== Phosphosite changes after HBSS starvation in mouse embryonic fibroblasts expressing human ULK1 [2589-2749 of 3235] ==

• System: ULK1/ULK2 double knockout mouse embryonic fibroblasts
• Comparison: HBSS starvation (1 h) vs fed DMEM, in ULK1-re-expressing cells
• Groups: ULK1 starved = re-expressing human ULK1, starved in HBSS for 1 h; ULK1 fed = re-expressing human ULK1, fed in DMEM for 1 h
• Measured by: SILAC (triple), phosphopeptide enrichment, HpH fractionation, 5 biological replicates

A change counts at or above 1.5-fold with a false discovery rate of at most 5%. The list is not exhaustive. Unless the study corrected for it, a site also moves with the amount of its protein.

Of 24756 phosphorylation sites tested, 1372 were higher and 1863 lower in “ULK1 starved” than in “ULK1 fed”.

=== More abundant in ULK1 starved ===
Epidermal growth factor receptor substrate 15-like 1 (Eps15l1 S255) [Q60902]: 1.5-fold, 5/5 agree; Nuclear receptor corepressor 2 (Ncor2 S1528) [Q9WU42]: 1.5-fold, 5/5 agree; Protein PRRC2C (Prrc2c S899) [Q3TLH4]: 1.5-fold, 5/5 agree; SWI/SNF complex subunit SMARCC2 (Smarcc2 S304) [Q6PDG5]: 1.5-fold, 5/5 agree; 3',5'-cyclic-AMP phosphodiesterase 4D (Pde4d S141) [Q01063]: 1.5-fold, 4/4 agree; LIM domain and actin-binding protein 1 (Lima1 S485) [Q9ERG0]: 1.5-fold, 5/5 agree; Signal recognition particle subunit SRP72 (Srp72 T571) [F8VQC1]: 1.5-fold, 5/5 agree; CAP-Gly domain-containing linker protein 1 (Clip1 S347) [Q922J3]: 1.5-fold, 5/5 agree; Trafficking protein particle complex subunit 12 (Trappc12 S309) [Q8K2L8]: 1.5-fold, 5/5 agree; Centrosomal protein of 170 kDa protein B (Cep170b S360) [Q80U49]: 1.5-fold, 4/4 agree; Plakophilin-2 (Pkp2 S154) [Q9CQ73]: 1.5-fold, 3/3 agree; SH3 domain-binding protein 1 (Sh3bp1 T534) [P55194]: 1.5-fold, 3/3 agree; Ral GTPase-activating protein subunit alpha-2 (Ralgapa2 S480) [A3KGS3]: 1.5-fold, 4/4 agree; GTPase-activating protein and VPS9 domain-containing protein 1 (Gapvd1 S964) [Q6PAR5]: 1.5-fold, 4/4 agree; Intersectin-2 (Itsn2 S838) [Q9Z0R6]: 1.5-fold, 4/5 agree; (E3-independent) E2 ubiquitin-conjugating enzyme UBE2O (Ube2o S893) [Q6ZPJ3]: 1.5-fold, 5/5 agree; Microtubule-associated protein 1S (Map1s S458) [Q8C052]: 1.5-fold, 4/4 agree; Probable ATP-dependent RNA helicase DDX41 (Ddx41 S66) [Q91VN6]: 1.5-fold, 5/5 agree.
Signal recognition particle receptor subunit beta (Gm20425 S925) [E9Q035]: 1.5-fold, 4/4 agree; Lariat debranching enzyme (Dbr1 S520) [Q923B1]: 1.5-fold, 5/5 agree; Plasma membrane calcium-transporting ATPase 4 (Atp2b4 S329) [Q6Q477]: 1.5-fold, 5/5 agree; Apolipoprotein B receptor (Apobr S484) [Q8VBT6]: 1.5-fold, 5/5 agree; Rab GTPase-binding effector protein 1 (Rabep1 S393) [O35551]: 1.5-fold, 3/3 agree; Protein transport protein Sec16A (Sec16a S2053) [E9QAT4]: 1.5-fold, 5/5 agree; Centrosomal protein of 128 kDa (Cep128 S8) [Q8BI22]: 1.5-fold, 4/4 agree; Serine/arginine repetitive matrix protein 2 (Srrm2 T2268) [Q8BTI8]: 1.5-fold, 4/4 agree; Drebrin (Dbn1 T383) [Q9QXS6]: 1.5-fold, 5/5 agree; PHD finger protein 6 (Phf6 S145) [Q9D4J7]: 1.5-fold, 5/5 agree; Multifunctional protein CAD (Cad S1900) [B2RQC6]: 1.5-fold, 5/5 agree; Coiled-coil domain-containing protein 93 (Ccdc93 S305) [Q7TQK5]: 1.5-fold, 4/4 agree; Zinc finger CCCH domain-containing protein 14 (Zc3h14 S620) [Q8BJ05]: 1.5-fold, 5/5 agree; AHNAK nucleoprotein (Ahnak S5522) [E9Q616]: 1.5-fold, 5/5 agree; Filamin-A (Flna T2599) [Q8BTM8]: 1.5-fold, 5/5 agree; Microtubule-associated protein 1B (Map1b S1793) [P14873]: 1.5-fold, 5/5 agree; Ral guanine nucleotide dissociation stimulator-like 2 (Rgl2 S619) [Q61193]: 1.5-fold, 5/5 agree; Protein scribble homolog (Scrib S432) [Q80U72]: 1.5-fold, 3/3 agree.
E3 ubiquitin-protein ligase UBR5 (Ubr5 S1302) [Q80TP3]: 1.5-fold, 5/5 agree; Leucine-rich repeat and calponin homology domain-containing protein 1 (Lrch1 S522) [P62046]: 1.5-fold, 5/5 agree; Gem-associated protein 8 (Gemin8 S181) [Q8BHE1]: 1.5-fold, 5/5 agree; Condensin complex subunit 2 (Ncaph S83) [Q8C156]: 1.5-fold, 5/5 agree; Nucleoporin NDC1 (Ndc1 S470) [Q8VCB1]: 1.5-fold, 5/5 agree; Neurobeachin (Nbea S1704) [Q9EPN1]: 1.5-fold, 5/5 agree; Phospholipid-transporting ATPase 11C (Atp11c S1105) [Q9QZW0]: 1.5-fold, 5/5 agree; Anaphase-promoting complex subunit 1 (Anapc1 S333) [P53995]: 1.5-fold, 4/4 agree; Inactive tyrosine-protein kinase PEAK1 (Peak1 S390) [Q69Z38]: 1.5-fold, 4/4 agree; RISC-loading complex subunit TARBP2 (Tarbp2 S151) [P97473]: 1.5-fold, 5/5 agree; Protein PRRC2A (Prrc2a S1087) [Q7TSC1]: 1.5-fold, 5/5 agree; Cdc42 effector protein 1 (Cdc42ep1 S205) [Q91W92]: 1.5-fold, 5/5 agree; Rab11 family-interacting protein 5 (Rab11fip5 S491) [Q8R361]: 1.5-fold, 3/3 agree; Zinc finger ZZ-type and EF-hand domain-containing protein 1 (Zzef1 S1515) [Q5SSH7]: 1.5-fold, 5/5 agree; Syndetin (Vps50 S494) [Q8CI71]: 1.5-fold, 5/5 agree; Peroxiredoxin-6 (Prdx6 S194) [O08709]: 1.5-fold, 4/4 agree; Ubiquitin carboxyl-terminal hydrolase 10 (Usp10 S712) [P52479]: 1.5-fold, 5/5 agree; Dual specificity testis-specific protein kinase 2 (Tesk2 S367) [Q8VCT9]: 1.5-fold, 4/4 agree.
GTPase-activating protein and VPS9 domain-containing protein 1 (Gapvd1 S948) [Q6PAR5]: 1.5-fold, 5/5 agree; Chromosome-associated kinesin KIF4 (Kif4 S1230) [P33174]: 1.5-fold, 5/5 agree; Aldehyde dehydrogenase family 16 member A1 (Aldh16a1 S538) [Q571I9]: 1.5-fold, 4/4 agree; DnaJ homolog subfamily C member 2 (Dnajc2 S183) [P54103]: 1.5-fold, 4/4 agree; Oxysterol-binding protein-related protein 9 (Osbpl9 S325) [A2A8Z1]: 1.5-fold, 5/5 agree; Brefeldin A-inhibited guanine nucleotide-exchange protein 2 (Arfgef2 S264) [A2A5R2]: 1.5-fold, 5/5 agree; Trafficking protein particle complex subunit 12 (Trappc12 T130) [Q8K2L8]: 1.5-fold, 4/4 agree; Nuclear factor of activated T-cells, cytoplasmic 4 (Nfatc4 T226) [Q8K120]: 1.5-fold, 5/5 agree; Ubiquitin carboxyl-terminal hydrolase 32 (Usp32 S1416) [F8VPZ3]: 1.5-fold, 4/4 agree; Large proline-rich protein BAG6 (Bag6 S1103) [Q9Z1R2]: 1.5-fold, 5/5 agree; Polyhomeotic-like protein 3 (Phc3 S860) [Q8CHP6]: 1.5-fold, 4/4 agree; CLIP-associating protein 2 (Clasp2 S947) [Q8BRT1]: 1.5-fold, 5/5 agree; Rho family-interacting cell polarization regulator 1 (Ripor1 S22) [Q68FE6]: 1.5-fold, 4/4 agree; Coatomer subunit beta' (Copb2 S860) [O55029]: 1.5-fold, 5/5 agree; Activated CDC42 kinase 1 (Tnk2 S800) [O54967]: 1.5-fold, 5/5 agree; Proto-oncogene tyrosine-protein kinase Src (Src S69) [P05480]: 1.5-fold, 4/4 agree; Transforming acidic coiled-coil-containing protein 2 (Tacc2 S510) [Q9JJG0]: 1.5-fold, 5/5 agree; Integrator complex assembly factor BRAT1 (Brat1 S685) [Q8C3R1]: 1.5-fold, 5/5 agree.
Large proline-rich protein BAG6 (Bag6 S1139) [Q9Z1R2]: 1.5-fold, 5/5 agree; Elongation factor 1-delta (Eef1d S37) [P57776]: 1.5-fold, 5/5 agree; Splicing factor 3B subunit 2 (Sf3b2 S844) [Q3UJB0]: 1.5-fold, 5/5 agree; Nexilin (Nexn S436) [Q7TPW1]: 1.5-fold, 5/5 agree; C-Jun-amino-terminal kinase-interacting protein 4 (Spag9 S329) [Q58A65]: 1.5-fold, 4/4 agree; Filamin-B (Flnb S1505) [Q80X90]: 1.5-fold, 5/5 agree.

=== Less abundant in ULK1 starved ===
RILP-like protein 1 (Rilpl1 S7) [Q9JJC6]: 1.8-fold, 4/4 agree; SAM and SH3 domain-containing protein 1 (Sash1 S479) [P59808]: 1.8-fold, 4/4 agree; M-phase phosphoprotein 8 (Mphosph8 S379) [Q3TYA6]: 1.8-fold, 5/5 agree; Stromal interaction molecule 1 (Stim1 S575) [P70302]: 1.8-fold, 5/5 agree; DNA replication licensing factor MCM5 (Mcm5 S279) [P49718]: 1.8-fold, 4/4 agree; FAT atypical cadherin 1 (Fat1 S4274) [F2Z4A3]: 1.8-fold, 5/5 agree; X-ray repair cross-complementing protein 6 (Xrcc6 S558) [P23475]: 1.8-fold, 3/3 agree; RAS protein activator like 2 (Rasal2 S1075) [E9PW37]: 1.8-fold, 3/3 agree; Transcriptional regulator ATRX (Atrx T650) [Q61687]: 1.8-fold, 5/5 agree; Transcription factor HIVEP3 (Hivep3 S555) [A2A884]: 1.8-fold, 5/5 agree; Patatin-like phospholipase domain-containing protein 7 (Pnpla7 S341) [A2AJ88]: 1.8-fold, 5/5 agree; DENN domain-containing protein 2B (Dennd2b S87) [Q924W7]: 1.8-fold, 5/5 agree.
BTB/POZ domain-containing protein KCTD12 (Kctd12 S187) [Q6WVG3]: 1.8-fold, 5/5 agree; Histone H1.5 (H1-5 S18) [P43276]: 1.8-fold, 5/5 agree; CDC42 small effector protein 1 (Cdc42se1 S75) [Q8BHL7]: 1.8-fold, 5/5 agree; A kinase anchor protein 11 (Akap11 S244) [E9Q777]: 1.8-fold, 5/5 agree; SLIT-ROBO Rho GTPase-activating protein 3 (Srgap3 S954) [Q812A2]: 1.8-fold, 5/5 agree; Nuclear factor erythroid 2-related factor 2 (Nfe2l2 S400) [Q60795]: 1.8-fold, 5/5 agree; Ankyrin repeat domain-containing protein 10 (Ankrd10 S232) [Q99LW0]: 1.8-fold, 5/5 agree; AT-rich interactive domain-containing protein 5B (Arid5b S544) [Q8BM75]: 1.8-fold, 5/5 agree; AHNAK nucleoprotein (Ahnak S3042) [E9Q616]: 1.8-fold, 3/3 agree; Protein NDRG3 (Ndrg3 S331) [Q9QYF9]: 1.8-fold, 4/4 agree; Tyrosine-protein phosphatase non-receptor type 13 (Ptpn13 S240) [Q64512]: 1.8-fold, 5/5 agree; Telomere-associated protein RIF1 (Rif1 S1439) [Q6PR54]: 1.7-fold, 4/5 agree.
Paxillin (Pxn S258) [Q8VI36]: 1.7-fold, 5/5 agree; Pleckstrin homology-like domain family B member 2 (Phldb2 S156) [Q8K1N2]: 1.7-fold, 5/5 agree; Palladin (Palld S901) [Q9ET54]: 1.7-fold, 5/5 agree; Serine/arginine repetitive matrix protein 2 (Srrm2 T111) [Q8BTI8]: 1.7-fold, 4/4 agree; Gap junction alpha-1 protein (Gja1 S273) [P23242]: 1.7-fold, 5/5 agree; Scavenger receptor class F member 2 (Scarf2 T801) [P59222]: 1.7-fold, 5/5 agree; Zinc finger protein 609 (Znf609 S604) [Q8BZ47]: 1.7-fold, 4/4 agree; SH3 and multiple ankyrin repeat domains protein 2 (Shank2 S1338) [Q80Z38]: 1.7-fold, 5/5 agree; Actin-binding protein WASF2 (Wasf2 S215) [Q8BH43]: 1.7-fold, 4/4 agree; PALM2-AKAP2 fusion protein (Pakap S995) [O54931]: 1.7-fold, 5/5 agree; ARF GTPase-activating protein GIT1 (Git1 S580) [Q68FF6]: 1.7-fold, 5/5 agree; Lysine-specific demethylase PHF2 (Phf2 S701) [Q9WTU0]: 1.7-fold, 5/5 agree.
AHNAK nucleoprotein (Ahnak S4628) [E9Q616]: 1.7-fold, 3/3 agree; Pleckstrin homology-like domain family B member 1 (Phldb1 S1022) [Q6PDH0]: 1.7-fold, 5/5 agree; AT-rich interactive domain-containing protein 5B (Arid5b S585) [Q8BM75]: 1.7-fold, 5/5 agree; Dedicator of cytokinesis protein 5 (Dock5 S1832) [B2RY04]: 1.7-fold, 5/5 agree; Histone RNA hairpin-binding protein (Slbp S182) [P97440]: 1.7-fold, 5/5 agree; Sorting nexin-8 (Snx8 S450) [Q8CFD4]: 1.7-fold, 5/5 agree; Dedicator of cytokinesis protein 7 (Dock7 S180) [Q8R1A4]: 1.7-fold, 5/5 agree; Splicing factor, arginine/serine-rich 19 (Scaf1 S510) [Q5U4C3]: 1.7-fold, 5/5 agree; Bromodomain and PHD finger-containing protein 3 (Brpf3 S437) [B2KF05]: 1.7-fold, 4/4 agree; Cohesin subunit SA-1 (Stag1 T46) [Q9D3E6]: 1.7-fold, 4/4 agree; Torsin-1A-interacting protein 1 (Tor1aip1 S140) [Q921T2]: 1.7-fold, 5/5 agree; Protein LYRIC (Mtdh S565) [Q80WJ7]: 1.7-fold, 4/4 agree.
Pleckstrin homology-like domain family B member 1 (Phldb1 S420) [Q6PDH0]: 1.7-fold, 4/4 agree; Nav2 S516 [E9Q842]: 1.7-fold, 4/4 agree; AHNAK nucleoprotein (Ahnak S2566) [E9Q616]: 1.7-fold, 5/5 agree; Zinc finger protein 142 (Znf142 S882) [G5E869]: 1.7-fold, 3/3 agree; Transcription factor HIVEP3 (Hivep3 S2324) [A2A884]: 1.7-fold, 5/5 agree; Bromo adjacent homology domain-containing 1 protein (Bahd1 S8) [Q497V6]: 1.7-fold, 5/5 agree; Prickle-like protein 1 (Prickle1 S592) [Q3U5C7]: 1.7-fold, 3/3 agree; Sin3 histone deacetylase corepressor complex component SDS3 (Suds3 S45) [Q8BR65]: 1.7-fold, 4/4 agree; Pre-mRNA cleavage complex 2 protein Pcf11 (Pcf11 T785) [G3X9Z4]: 1.7-fold, 4/4 agree; Heterogeneous nuclear ribonucleoprotein M (Hnrnpm S636) [Q9D0E1]: 1.7-fold, 5/5 agree; Transcription factor E2F8 (E2f8 S429) [Q58FA4]: 1.7-fold, 5/5 agree; Stathmin (Stmn1 S46) [P54227]: 1.7-fold, 5/5 agree.
B-cell CLL/lymphoma 7 protein family member A (Bcl7a S114) [Q9CXE2]: 1.7-fold, 4/4 agree; Mesoderm induction early response protein 1 (Mier1 S376) [Q5UAK0]: 1.7-fold, 5/5 agree; Bromodomain adjacent to zinc finger domain protein 1A (Baz1a S1412) [O88379]: 1.7-fold, 5/5 agree; Forkhead box protein P2 (Foxp2 S307) [P58463]: 1.7-fold, 5/5 agree; Arginine/serine-rich protein 1 (Rsrp1 S17) [Q3UC65]: 1.7-fold, 5/5 agree; SUN domain-containing protein 2 (Sun2 S12) [Q8BJS4]: 1.7-fold, 5/5 agree; Protein HIRA (Hira T554) [Q61666]: 1.7-fold, 5/5 agree; Microtubule-associated protein 2 (Map2 S1352) [P20357]: 1.7-fold, 5/5 agree; Mucolipin-1 (Mcoln1 S547) [Q99J21]: 1.7-fold, 5/5 agree; Transcription factor HIVEP3 (Hivep3 S1032) [A2A884]: 1.7-fold, 4/4 agree; Phosphatidylinositol-3,5-bisphosphate 3-phosphatase MTMR6 (Mtmr6 S585) [Q8VE11]: 1.7-fold, 4/4 agree; Transmembrane protein 201 (Tmem201 S441) [A2A8U2]: 1.7-fold, 5/5 agree.
Integrator complex subunit 3 (Ints3 S993) [Q7TPD0]: 1.7-fold, 5/5 agree; Interleukin-6 receptor subunit beta (Il6st S799) [Q00560]: 1.7-fold, 5/5 agree; RNA-binding protein 14 (Rbm14 S161) [Q8C2Q3]: 1.7-fold, 5/5 agree; Tyrosine-protein kinase transmembrane receptor ROR2 (Ror2 S449) [Q9Z138]: 1.7-fold, 5/5 agree; Histone-lysine N-methyltransferase 2C (Kmt2c S3514) [Q8BRH4]: 1.7-fold, 4/4 agree; B-cell CLL/lymphoma 9-like protein (Bcl9l S951) [Q67FY2]: 1.7-fold, 5/5 agree; Leucine-rich repeats and immunoglobulin-like domains protein 3 (Lrig3 S1077) [Q6P1C6]: 1.7-fold, 5/5 agree; Chromodomain-helicase-DNA-binding protein 4 (Chd4 S1528) [Q6PDQ2]: 1.7-fold, 5/5 agree; Ubiquitin-like modifier-activating enzyme 1 (Uba1 S816) [Q02053]: 1.7-fold, 4/4 agree; AHNAK nucleoprotein (Ahnak S4740) [E9Q616]: 1.7-fold, 3/3 agree; Vacuolar protein sorting-associated protein 26B (Vps26b T325) [Q8C0E2]: 1.7-fold, 5/5 agree.